## rtn2a (Reticulon) in Danio rerio [Q4G5K8]

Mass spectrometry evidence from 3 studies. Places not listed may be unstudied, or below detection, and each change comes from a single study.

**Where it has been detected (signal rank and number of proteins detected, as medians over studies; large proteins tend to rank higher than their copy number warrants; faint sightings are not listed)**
• larva: rank 630 of 1300 (1 study)
• larval trunk: rank 1800 of 5700 (1 study)
• embryo: rank 3700 of 7700 (1 study)